== Toxin secretion ATP-binding protein (PP_0167), Pseudomonas putida [Q88RG3] ==

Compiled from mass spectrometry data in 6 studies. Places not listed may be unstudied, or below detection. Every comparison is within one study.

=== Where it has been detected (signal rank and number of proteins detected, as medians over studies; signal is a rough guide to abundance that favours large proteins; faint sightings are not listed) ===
cultured cells; no. 800 of 1900 (6 studies, 670 to 1100)

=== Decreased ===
engineered Pseudomonas putida KT2440 strain 2162 cells | fleQ deletion vs parent strain | 8.6-fold (n=4)
engineered Pseudomonas putida KT2440 strain 2162 cells | gacA deletion vs parent strain | 3.5-fold (n=4)